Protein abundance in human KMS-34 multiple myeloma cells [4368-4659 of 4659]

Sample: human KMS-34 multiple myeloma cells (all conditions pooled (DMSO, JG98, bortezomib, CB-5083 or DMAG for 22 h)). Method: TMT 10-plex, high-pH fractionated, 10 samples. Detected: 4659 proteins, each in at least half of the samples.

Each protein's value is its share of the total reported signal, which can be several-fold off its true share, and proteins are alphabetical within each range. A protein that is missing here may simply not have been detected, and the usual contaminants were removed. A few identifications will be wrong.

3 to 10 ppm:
{"gene name": "ALG9", "protein name": "Alpha-1,2-mannosyltransferase ALG9"}
{"gene name": "ANKRD13A", "protein name": "Ankyrin repeat domain-containing protein 13A"}
{"gene name": "ANKRD40", "protein name": "Ankyrin repeat domain-containing protein 40"}
{"gene name": "ANKRD46", "protein name": "Ankyrin repeat domain-containing protein 46"}
{"gene name": "ANO6", "protein name": "Anoctamin-6"}
{"gene name": "ARHGAP15", "protein name": "Rho GTPase-activating protein 15"}
{"gene name": "ARID1B", "protein name": "AT-rich interactive domain-containing protein 1B"}
{"gene name": "ARL2", "protein name": "ADP-ribosylation factor-like protein 2"}
{"gene name": "ARMT1", "protein name": "Damage-control phosphatase ARMT1"}
{"gene name": "ASF1B", "protein name": "Histone chaperone ASF1B"}
{"gene name": "ATF6", "protein name": "Cyclic AMP-dependent transcription factor ATF-6 alpha"}
{"gene name": "ATP13A3", "protein name": "Polyamine-transporting ATPase 13A3"}
{"gene name": "ATP5MJ", "protein name": "ATP synthase F(0) complex subunit j, mitochondrial"}
{"gene name": "AVL9", "protein name": "Late secretory pathway protein AVL9 homolog"}
{"gene name": "BAG4", "protein name": "BAG family molecular chaperone regulator 4"}
{"gene name": "BARD1", "protein name": "BRCA1-associated RING domain protein 1"}
{"gene name": "BBX", "protein name": "HMG box transcription factor BBX"}
{"gene name": "BCS1L", "protein name": "Mitochondrial chaperone BCS1"}
{"gene name": "BECN1", "protein name": "Beclin-1"}
{"gene name": "BEND3", "protein name": "BEN domain-containing protein 3"}
{"gene name": "BET1L", "protein name": "BET1-like protein"}
{"gene name": "BICD1", "protein name": "Protein bicaudal D homolog 1"}
{"gene name": "BLM", "protein name": "RecQ-like DNA helicase BLM"}
{"gene name": "BORCS7", "protein name": "BLOC-1-related complex subunit 7"}
{"gene name": "BRCA1", "protein name": "Breast cancer type 1 susceptibility protein"}
{"gene name": "BTAF1", "protein name": "TATA-binding protein-associated factor 172"}
{"gene name": "C1orf122", "protein name": "Uncharacterized protein C1orf122"}
{"gene name": "CASK", "protein name": "Peripheral plasma membrane protein CASK"}
{"gene name": "CCDC28A", "protein name": "Coiled-coil domain-containing protein 28A"}
{"gene name": "CCDC90B", "protein name": "Coiled-coil domain-containing protein 90B, mitochondrial"}
{"gene name": "CCDC91", "protein name": "Coiled-coil domain-containing protein 91"}
{"gene name": "CDCA3", "protein name": "Cell division cycle-associated protein 3"}
{"gene name": "CDK5RAP1", "protein name": "Mitochondrial tRNA methylthiotransferase CDK5RAP1"}
{"gene name": "CDK8/CDK19", "protein name": "Cyclin-dependent kinase 8"}
{"gene name": "CLIC5/CLIC6", "protein name": "Chloride intracellular channel protein 5"}
{"gene name": "CLN5", "protein name": "Bis(monoacylglycero)phosphate synthase CLN5"}
{"gene name": "CNOT10", "protein name": "CCR4-NOT transcription complex subunit 10"}
{"gene name": "COG1", "protein name": "Conserved oligomeric Golgi complex subunit 1"}
{"gene name": "COG6", "protein name": "Conserved oligomeric Golgi complex subunit 6"}
{"gene name": "COQ3", "protein name": "Ubiquinone biosynthesis O-methyltransferase, mitochondrial"}
{"gene name": "COX11", "protein name": "Cytochrome c oxidase assembly protein COX11, mitochondrial"}
{"gene name": "COX19", "protein name": "Cytochrome c oxidase assembly protein COX19"}
{"gene name": "CRADD", "protein name": "Death domain-containing protein CRADD"}
{"gene name": "DCAKD", "protein name": "Dephospho-CoA kinase domain-containing protein"}
{"gene name": "DCTN6", "protein name": "Dynactin subunit 6"}
{"gene name": "DDIT4", "protein name": "DNA damage-inducible transcript 4 protein"}
{"gene name": "DDX59", "protein name": "Probable ATP-dependent RNA helicase DDX59"}
{"gene name": "DNTTIP1", "protein name": "Deoxynucleotidyltransferase terminal-interacting protein 1"}
{"gene name": "DOK1", "protein name": "Docking protein 1"}
{"gene name": "DOP1A", "protein name": "Protein DOP1A"}
{"gene name": "DPF3", "protein name": "Zinc finger protein DPF3"}
{"gene name": "DPH5", "protein name": "Diphthine methyl ester synthase"}
{"gene name": "DVL2", "protein name": "Segment polarity protein dishevelled homolog DVL-2"}
{"gene name": "ELL2", "protein name": "RNA polymerase II elongation factor ELL2"}
{"gene name": "EPN1", "protein name": "Epsin-1"}
{"gene name": "FADS3", "protein name": "Fatty acid desaturase 3"}
{"gene name": "FAM111B", "protein name": "Serine protease FAM111B"}
{"gene name": "FAM118B", "protein name": "Protein FAM118B"}
{"gene name": "FAM219A", "protein name": "Protein FAM219A"}
{"gene name": "FBXO22", "protein name": "F-box only protein 22"}
{"gene name": "FDX2", "protein name": "Ferredoxin-2, mitochondrial"}
{"gene name": "FIBP", "protein name": "Acidic fibroblast growth factor intracellular-binding protein"}
{"gene name": "FOXJ3", "protein name": "Forkhead box protein J3"}
{"gene name": "FPGS", "protein name": "Folylpolyglutamate synthase, mitochondrial"}
{"gene name": "GABARAPL1", "protein name": "Gamma-aminobutyric acid receptor-associated protein-like 1"}
{"gene name": "GALNT3", "protein name": "Polypeptide N-acetylgalactosaminyltransferase 3"}
{"gene name": "GDAP1", "protein name": "Ganglioside-induced differentiation-associated protein 1"}
{"gene name": "GEMIN7", "protein name": "Gem-associated protein 7"}
{"gene name": "GET4", "protein name": "Golgi to ER traffic protein 4 homolog"}
{"gene name": "GGNBP2", "protein name": "Gametogenetin-binding protein 2"}
{"gene name": "GNB4", "protein name": "Guanine nucleotide-binding protein subunit beta-4"}
{"gene name": "GNPTG", "protein name": "N-acetylglucosamine-1-phosphotransferase subunit gamma"}
{"gene name": "GPSM1", "protein name": "G-protein-signaling modulator 1"}
{"gene name": "HELZ", "protein name": "Probable helicase with zinc finger domain"}
{"gene name": "HERC1", "protein name": "Probable E3 ubiquitin-protein ligase HERC1"}
{"gene name": "HLA-F", "protein name": "HLA class I histocompatibility antigen, alpha chain F"}
{"gene name": "HMG20B", "protein name": "SWI/SNF-related matrix-associated actin-dependent regulator of chromatin subfamily E member 1-related"}
{"gene name": "HOMER1", "protein name": "Homer protein homolog 1"}
{"gene name": "IFIT5", "protein name": "Interferon-induced protein with tetratricopeptide repeats 5"}
{"gene name": "ING4", "protein name": "Inhibitor of growth protein 4"}
{"gene name": "INTS6", "protein name": "Integrator complex subunit 6"}
{"gene name": "INTS8", "protein name": "Integrator complex subunit 8"}
{"gene name": "IRF2BPL", "protein name": "Probable E3 ubiquitin-protein ligase IRF2BPL"}
{"gene name": "IRF3", "protein name": "Interferon regulatory factor 3"}
{"gene name": "ITSN2", "protein name": "Intersectin-2"}
{"gene name": "JMJD1C", "protein name": "Probable JmjC domain-containing histone demethylation protein 2C"}
{"gene name": "KAT6A", "protein name": "Histone acetyltransferase KAT6A"}
{"gene name": "KATNB1", "protein name": "Katanin p80 WD40 repeat-containing subunit B1"}
{"gene name": "KCTD18", "protein name": "BTB/POZ domain-containing protein KCTD18"}
{"gene name": "KHK", "protein name": "Ketohexokinase"}
{"gene name": "KIAA0513", "protein name": "Uncharacterized protein KIAA0513"}
{"gene name": "KIF18B", "protein name": "Kinesin-like protein KIF18B"}
{"gene name": "KNL1", "protein name": "Outer kinetochore KNL1 complex subunit KNL1"}
{"gene name": "LDLRAP1", "protein name": "Low density lipoprotein receptor adapter protein 1"}
{"gene name": "LIN54", "protein name": "Protein lin-54 homolog"}
{"gene name": "LPCAT2", "protein name": "Lysophosphatidylcholine acyltransferase 2"}
{"gene name": "MANEA", "protein name": "Glycoprotein endo-alpha-1,2-mannosidase"}
{"gene name": "MAP7", "protein name": "Ensconsin"}
{"gene name": "MASTL", "protein name": "Serine/threonine-protein kinase greatwall"}
{"gene name": "MAVS", "protein name": "Mitochondrial antiviral-signaling protein"}
{"gene name": "MCM3AP", "protein name": "Germinal-center associated nuclear protein"}
{"gene name": "MCRS1", "protein name": "Microspherule protein 1"}
{"gene name": "METTL15", "protein name": "12S rRNA N(4)-cytidine methyltransferase METTL15"}
{"gene name": "MICAL3", "protein name": "[F-actin]-monooxygenase MICAL3"}
{"gene name": "MINPP1", "protein name": "Multiple inositol polyphosphate phosphatase 1"}
{"gene name": "MLST8", "protein name": "Target of rapamycin complex subunit LST8"}
{"gene name": "MNT", "protein name": "Max-binding protein MNT"}
{"gene name": "MRTFB", "protein name": "Myocardin-related transcription factor B"}
{"gene name": "MTO1", "protein name": "5-taurinomethyluridine-[tRNA] synthase subunit MTO1, mitochondrial"}
{"gene name": "MUS81", "protein name": "Structure-specific endonuclease subunit MUS81"}
{"gene name": "NAA16", "protein name": "N-alpha-acetyltransferase 16, NatA auxiliary subunit"}
{"gene name": "NAF1", "protein name": "H/ACA ribonucleoprotein complex non-core subunit NAF1"}
{"gene name": "NBEAL2", "protein name": "Neurobeachin-like protein 2"}
{"gene name": "NCBP2AS2", "protein name": "Protein NCBP2AS2"}
{"gene name": "NEO1", "protein name": "Neogenin"}
{"gene name": "NUDT6", "protein name": "Nucleoside diphosphate-linked moiety X motif 6"}
{"gene name": "OSBPL7", "protein name": "Oxysterol-binding protein-related protein 7"}
{"gene name": "OTUD4", "protein name": "OTU domain-containing protein 4"}
{"gene name": "OXA1L", "protein name": "Mitochondrial inner membrane protein OXA1L"}
{"gene name": "PABIR1", "protein name": "PPP2R1A-PPP2R2A-interacting phosphatase regulator 1"}
{"gene name": "PARL", "protein name": "Presenilin-associated rhomboid-like protein, mitochondrial"}
{"gene name": "PDE3B", "protein name": "cGMP-inhibited 3',5'-cyclic phosphodiesterase 3B"}
{"gene name": "PDP1", "protein name": "[Pyruvate dehydrogenase [acetyl-transferring]]-phosphatase 1, mitochondrial"}
{"gene name": "PEX16", "protein name": "Peroxisomal membrane protein PEX16"}
{"gene name": "PGPEP1", "protein name": "Pyroglutamyl-peptidase 1"}
{"gene name": "PHF23", "protein name": "PHD finger protein 23"}
{"gene name": "PI4KB", "protein name": "Phosphatidylinositol 4-kinase beta"}
{"gene name": "PIAS1", "protein name": "E3 SUMO-protein ligase PIAS1"}
{"gene name": "PIAS4", "protein name": "E3 SUMO-protein ligase PIAS4"}
{"gene name": "PIK3R1", "protein name": "Phosphatidylinositol 3-kinase regulatory subunit alpha"}
{"gene name": "PLS1", "protein name": "Plastin-1"}
{"gene name": "PLXNA1/PLXNA4/PLXNA2", "protein name": "Plexin-A1"}
{"gene name": "PMAIP1", "protein name": "Phorbol-12-myristate-13-acetate-induced protein 1"}
{"gene name": "POLD4", "protein name": "DNA polymerase delta subunit 4"}
{"gene name": "POLR2K", "protein name": "DNA-directed RNA polymerases I, II, and III subunit RPABC4"}
{"gene name": "POLR2M", "protein name": "DNA-directed RNA polymerase II subunit GRINL1A"}
{"gene name": "PON2", "protein name": "Serum paraoxonase/arylesterase 2"}
{"gene name": "PPP1R3D", "protein name": "Protein phosphatase 1 regulatory subunit 3D"}
{"gene name": "PRPF18", "protein name": "Pre-mRNA-splicing factor 18"}
{"gene name": "PSEN1", "protein name": "Presenilin-1"}
{"gene name": "PSEN2", "protein name": "Presenilin-2"}
{"gene name": "PTDSS2", "protein name": "Phosphatidylserine synthase 2"}
{"gene name": "PTTG1IP", "protein name": "Pituitary tumor-transforming gene 1 protein-interacting protein"}
{"gene name": "PVR", "protein name": "Poliovirus receptor"}
{"gene name": "PYCARD", "protein name": "Apoptosis-associated speck-like protein containing a CARD"}
{"gene name": "RAI1", "protein name": "Retinoic acid-induced protein 1"}
{"gene name": "RALGAPB", "protein name": "Ral GTPase-activating protein subunit beta"}
{"gene name": "RAPGEF1", "protein name": "Rap guanine nucleotide exchange factor 1"}
{"gene name": "RETREG2", "protein name": "Reticulophagy regulator 2"}
{"gene name": "RFK", "protein name": "Riboflavin kinase"}
{"gene name": "RIMOC1", "protein name": "RAB7A-interacting MON1-CCZ1 complex subunit 1"}
{"gene name": "RLIM", "protein name": "E3 ubiquitin-protein ligase RLIM"}
{"gene name": "RNF121/RNF175", "protein name": "E3 ubiquitin ligase RNF121"}
{"gene name": "RNF187", "protein name": "E3 ubiquitin-protein ligase RNF187"}
{"gene name": "RNF31", "protein name": "E3 ubiquitin-protein ligase RNF31"}
{"gene name": "ROCK1", "protein name": "Rho-associated protein kinase 1"}
{"gene name": "RPS4Y1", "protein name": "Small ribosomal subunit protein eS4, Y isoform 1"}
{"gene name": "SAAL1", "protein name": "Protein SAAL1"}
{"gene name": "SCAPER", "protein name": "S phase cyclin A-associated protein in the endoplasmic reticulum"}
{"gene name": "SEC14L1", "protein name": "SEC14-like protein 1"}
{"gene name": "SLAMF7", "protein name": "SLAM family member 7"}
{"gene name": "SLC12A2", "protein name": "Solute carrier family 12 member 2"}
{"gene name": "SLC25A46", "protein name": "Mitochondrial outer membrane protein SLC25A46"}
{"gene name": "SLC9A6/SLC9A7", "protein name": "Sodium/hydrogen exchanger 6"}
{"gene name": "SLC9A9", "protein name": "Sodium/hydrogen exchanger 9"}
{"gene name": "SMAD1", "protein name": "Mothers against decapentaplegic homolog 1"}
{"gene name": "SNX13", "protein name": "Sorting nexin-13"}
{"gene name": "SP3", "protein name": "Transcription factor Sp3"}
{"gene name": "SP4", "protein name": "Transcription factor Sp4"}
{"gene name": "SPTLC2", "protein name": "Serine palmitoyltransferase 2"}
{"gene name": "SREBF1", "protein name": "Sterol regulatory element-binding protein 1"}
{"gene name": "SREBF2", "protein name": "Sterol regulatory element-binding protein 2"}
{"gene name": "STAM2", "protein name": "Signal transducing adapter molecule 2"}
{"gene name": "STAT4", "protein name": "Signal transducer and activator of transcription 4"}
{"gene name": "STIM2", "protein name": "Stromal interaction molecule 2"}
{"gene name": "SUV39H1", "protein name": "Histone-lysine N-methyltransferase SUV39H1"}
{"gene name": "SYNE2", "protein name": "Nesprin-2"}
{"gene name": "SYNJ2BP", "protein name": "Synaptojanin-2-binding protein"}
{"gene name": "TADA3", "protein name": "Transcriptional adapter 3"}
{"gene name": "TAF12", "protein name": "Transcription initiation factor TFIID subunit 12"}
{"gene name": "TAF7", "protein name": "Transcription initiation factor TFIID subunit 7"}
{"gene name": "TAOK1", "protein name": "Serine/threonine-protein kinase TAO1"}
{"gene name": "TARBP1", "protein name": "tRNA (guanosine(18)-2'-O)-methyltransferase TARBP1"}
{"gene name": "TBC1D2B", "protein name": "TBC1 domain family member 2B"}
{"gene name": "TCF20", "protein name": "Transcription factor 20"}
{"gene name": "TCP11L1", "protein name": "T-complex protein 11-like protein 1"}
{"gene name": "TEFM", "protein name": "Transcription elongation factor, mitochondrial"}
{"gene name": "TEX10", "protein name": "Testis-expressed protein 10"}
{"gene name": "TFE3", "protein name": "Transcription factor E3"}
{"gene name": "THUMPD2", "protein name": "U6 snRNA (guanine-N(2))-methyltransferase THUMPD2"}
{"gene name": "TIMM17A", "protein name": "Mitochondrial import inner membrane translocase subunit Tim17-A"}
{"gene name": "TMEM11", "protein name": "Transmembrane protein 11, mitochondrial"}
{"gene name": "TMEM120A", "protein name": "Transmembrane protein 120A"}
{"gene name": "TMEM135", "protein name": "Transmembrane protein 135"}
{"gene name": "TMEM165", "protein name": "Putative divalent cation/proton antiporter TMEM165"}
{"gene name": "TMEM179B", "protein name": "Transmembrane protein 179B"}
{"gene name": "TMX4", "protein name": "Thioredoxin-related transmembrane protein 4"}
{"gene name": "TNFAIP8", "protein name": "Tumor necrosis factor alpha-induced protein 8"}
{"gene name": "TNFRSF17", "protein name": "Tumor necrosis factor receptor superfamily member 17"}
{"gene name": "TOPBP1", "protein name": "DNA topoisomerase 2-binding protein 1"}
{"gene name": "TOX4", "protein name": "TOX high mobility group box family member 4"}
{"gene name": "TPM1", "protein name": "Tropomyosin alpha-1 chain"}
{"gene name": "TRAF6", "protein name": "TNF receptor-associated factor 6"}
{"gene name": "TRAFD1", "protein name": "TRAF-type zinc finger domain-containing protein 1"}
{"gene name": "TSC1", "protein name": "Hamartin"}
{"gene name": "TSC2", "protein name": "Tuberin"}
{"gene name": "TUFT1", "protein name": "Tuftelin"}
{"gene name": "TUSC2", "protein name": "Tumor suppressor candidate 2"}
{"gene name": "TYW1B/TYW1", "protein name": "S-adenosyl-L-methionine-dependent tRNA 4-demethylwyosine synthase TYW1B"}
{"gene name": "UBAP1", "protein name": "Ubiquitin-associated protein 1"}
{"gene name": "UBE2E1", "protein name": "Ubiquitin-conjugating enzyme E2 E1"}
{"gene name": "UNC119B", "protein name": "Protein unc-119 homolog B"}
{"gene name": "UQCC3", "protein name": "Ubiquinol-cytochrome-c reductase complex assembly factor 3"}
{"gene name": "USP28", "protein name": "Ubiquitin carboxyl-terminal hydrolase 28"}
{"gene name": "VMA12", "protein name": "Vacuolar ATPase assembly protein VMA12"}
{"gene name": "VPS72", "protein name": "Vacuolar protein sorting-associated protein 72 homolog"}
{"gene name": "WWP2", "protein name": "NEDD4-like E3 ubiquitin-protein ligase WWP2"}
{"gene name": "ZBTB10", "protein name": "Zinc finger and BTB domain-containing protein 10"}
{"gene name": "ZBTB21", "protein name": "Zinc finger and BTB domain-containing protein 21"}
{"gene name": "ZC3H7A", "protein name": "Zinc finger CCCH domain-containing protein 7A"}
{"gene name": "ZFAND1", "protein name": "AN1-type zinc finger protein 1"}

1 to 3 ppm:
{"gene": "ANTKMT", "name": "Adenine nucleotide translocase lysine N-methyltransferase"}
{"gene": "ATG101", "name": "Autophagy-related protein 101"}
{"gene": "CEP43", "name": "Centrosomal protein 43"}
{"gene": "CNNM4", "name": "Metal transporter CNNM4"}
{"gene": "COQ6", "name": "Ubiquinone biosynthesis monooxygenase COQ6, mitochondrial"}
{"gene": "CPEB3", "name": "Cytoplasmic polyadenylation element-binding protein 3"}
{"gene": "DERL3", "name": "Derlin-3"}
{"gene": "DGKE", "name": "Diacylglycerol kinase epsilon"}
{"gene": "EDEM2", "name": "ER degradation-enhancing alpha-mannosidase-like protein 2"}
{"gene": "ETV6", "name": "Transcription factor ETV6"}
{"gene": "EXOC5", "name": "Exocyst complex component 5"}
{"gene": "FAM53C", "name": "Protein FAM53C"}
{"gene": "FBXO30", "name": "F-box only protein 30"}
{"gene": "FBXW11", "name": "F-box/WD repeat-containing protein 11"}
{"gene": "GLRX2", "name": "Glutaredoxin-2, mitochondrial"}
{"gene": "GRPEL2", "name": "GrpE protein homolog 2, mitochondrial"}
{"gene": "GTPBP8", "name": "GTP-binding protein 8"}
{"gene": "HAUS3", "name": "HAUS augmin-like complex subunit 3"}
{"gene": "HDAC3", "name": "Histone deacetylase 3"}
{"gene": "HSH2D", "name": "Hematopoietic SH2 domain-containing protein"}
{"gene": "ING1", "name": "Inhibitor of growth protein 1"}
{"gene": "ING2", "name": "Inhibitor of growth protein 2"}
{"gene": "KCNQ5", "name": "Potassium voltage-gated channel subfamily KQT member 5"}
{"gene": "KMT5A", "name": "N-lysine methyltransferase KMT5A"}
{"gene": "METTL14", "name": "N(6)-adenosine-methyltransferase non-catalytic subunit METTL14"}
{"gene": "MGRN1", "name": "E3 ubiquitin-protein ligase MGRN1"}
{"gene": "MON1B", "name": "Vacuolar fusion protein MON1 homolog B"}
{"gene": "MON2", "name": "Protein MON2 homolog"}
{"gene": "MT1X/MT2A/MT1G/…", "name": "Metallothionein-1X"}
{"gene": "MTARC1", "name": "Mitochondrial amidoxime-reducing component 1"}
{"gene": "NCOR2", "name": "Nuclear receptor corepressor 2"}
{"gene": "OSGEPL1", "name": "tRNA N6-adenosine threonylcarbamoyltransferase, mitochondrial"}
{"gene": "OTUD7B", "name": "OTU domain-containing protein 7B"}
{"gene": "PARP2", "name": "Poly [ADP-ribose] polymerase 2"}
{"gene": "PFKFB3/PFKFB4/PFKFB2", "name": "6-phosphofructo-2-kinase/fructose-2,6-bisphosphatase 3"}
{"gene": "PKMYT1", "name": "Membrane-associated tyrosine- and threonine-specific cdc2-inhibitory kinase"}
{"gene": "POLR2G", "name": "DNA-directed RNA polymerase II subunit RPB7"}
{"gene": "PPP1R9B", "name": "Neurabin-2"}
{"gene": "PTPN18", "name": "Tyrosine-protein phosphatase non-receptor type 18"}
{"gene": "RCOR1", "name": "REST corepressor 1"}
{"gene": "REX1BD", "name": "Required for excision 1-B domain-containing protein"}
{"gene": "RFX7", "name": "DNA-binding protein RFX7"}
{"gene": "RGS10", "name": "Regulator of G-protein signaling 10"}
{"gene": "SAP130", "name": "Histone deacetylase complex subunit SAP130"}
{"gene": "SCNM1", "name": "Sodium channel modifier 1"}
{"gene": "SEPHS2", "name": "Selenide, water dikinase 2"}
{"gene": "SGO1", "name": "Shugoshin 1"}
{"gene": "SIN3B", "name": "Paired amphipathic helix protein Sin3b"}
{"gene": "SLAIN2", "name": "SLAIN motif-containing protein 2"}
{"gene": "STAT6", "name": "Signal transducer and activator of transcription 6"}
{"gene": "TAF8", "name": "Transcription initiation factor TFIID subunit 8"}
{"gene": "TMC6", "name": "Transmembrane channel-like protein 6"}
{"gene": "TOM1L2", "name": "TOM1-like protein 2"}
{"gene": "TTC5", "name": "Tetratricopeptide repeat protein 5"}
{"gene": "TYW3", "name": "tRNA wybutosine-synthesizing protein 3 homolog"}
{"gene": "VPS8", "name": "Vacuolar protein sorting-associated protein 8 homolog"}
{"gene": "WDTC1", "name": "WD and tetratricopeptide repeats protein 1"}
{"gene": "XPA", "name": "DNA repair protein complementing XP-A cells"}
{"gene": "YY1AP1/GON4L", "name": "YY1-associated protein 1"}
{"gene": "ZBTB7A", "name": "Zinc finger and BTB domain-containing protein 7A"}
{"gene": "ZNF592", "name": "Zinc finger protein 592"}
{"gene": "ZNF644", "name": "Zinc finger protein 644"}

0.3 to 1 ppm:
{"gene name": "GEN1", "protein name": "Flap endonuclease GEN homolog 1"}
{"gene name": "HLCS", "protein name": "Biotin--protein ligase"}
{"gene name": "IER5", "protein name": "Immediate early response gene 5 protein"}
{"gene name": "JUND", "protein name": "Transcription factor JunD"}
{"gene name": "NEDD4L", "protein name": "E3 ubiquitin-protein ligase NEDD4-like"}
{"gene name": "TBC1D22A/TBC1D22B", "protein name": "TBC1 domain family member 22A"}
{"gene name": "TMEM256", "protein name": "Transmembrane protein 256"}
{"gene name": "WDR6", "protein name": "tRNA (34-2'-O)-methyltransferase regulator WDR6"}

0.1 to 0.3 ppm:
{"gene": "CDAN1", "protein name": "Codanin-1"}